# rplA (Large ribosomal subunit protein uL1), Staphylococcus aureus

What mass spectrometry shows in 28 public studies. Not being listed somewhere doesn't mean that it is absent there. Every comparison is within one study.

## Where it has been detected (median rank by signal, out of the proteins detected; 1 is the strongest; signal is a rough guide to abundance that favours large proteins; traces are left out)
cultured cells [rank 48 of 1300 (22 studies, middle half 29 to 93)]

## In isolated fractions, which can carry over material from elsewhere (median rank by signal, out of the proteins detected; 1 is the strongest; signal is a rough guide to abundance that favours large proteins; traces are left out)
cultured cells, cell surface [rank 36 of 560 (3 studies, 33 to 68)]
cultured cells, cytoplasm [rank 74 of 730 (1 study)]
cultured cells, insoluble fraction [rank 84 of 600 (1 study)]
cultured cells, culture medium [rank 110 of 590 (3 studies, 77 to 110)]

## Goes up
nanopillar surface NW-850-5 vs smooth titanium control surface [Staphylococcus aureus Newman cells recovered from titanium discs after 24 h]: 1.5x (n=3)
monensin-resistant mutant 2 vs susceptible parent strain [Staphylococcus aureus USA300 JE2 strains grown in Mueller-Hinton broth]: 1.3x (n=2)
monensin-resistant mutant 4 vs susceptible parent strain [Staphylococcus aureus USA300 JE2 strains grown in Mueller-Hinton broth]: 1.4x (n=2)

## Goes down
A549 cell infection environment vs TSB medium [ciprofloxacin-resistant Staphylococcus aureus (strain NCTC 8325 background)]: 1.6x (n=3)
6 h vs 3 h of growth [secreted proteins from Staphylococcus aureus USA300 LAC cultures grown in TSB]: 2.1x (n=4)
16 h vs 3 h of growth [secreted proteins from Staphylococcus aureus USA300 LAC cultures grown in TSB]: 2.8x (n=4)
cefazolin (16 µg/mL) vs untreated [Staphylococcus aureus USA300 JE2 cultures in BHI broth]: 2.2x (n=3)
growth on bovine serum vs growth on BHI [Staphylococcus aureus JE2 (MRSA) cultures grown on agar]: 2.1x (n=5)
growth in milk vs growth on BHI [Staphylococcus aureus JE2 (MRSA) cultures grown on agar]: 1.8x (n=5)

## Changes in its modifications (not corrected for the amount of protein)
S211 phosphorylation (Q2G0P0): acidic pH 5.5 vs pH 7.4, wild type [Staphylococcus aureus NCTC 8325 cells]: 2.4x higher (n=4)
S72 phosphorylation (Q2G0P0): stp deletion vs wild type [Staphylococcus aureus cultures exposed to acidic DMEM]: 1.7x lower (n=4)
T144 phosphorylation (Q2G0P0): stp deletion vs wild type, both at pH 5.5 [Staphylococcus aureus NCTC 8325 cells]: 10x higher (n=4)
T18 phosphorylation (Q2G0P0): stp deletion vs wild type, both at pH 5.5 [Staphylococcus aureus NCTC 8325 cells]: 12x higher (n=4)
T217 phosphorylation (Q2G0P0): stp deletion vs wild type [Staphylococcus aureus cultures exposed to acidic DMEM]: 19x higher (n=4)
T217 phosphorylation (Q2G0P0): stp deletion vs wild type, both at pH 5.5 [Staphylococcus aureus NCTC 8325 cells]: 18x higher (n=4)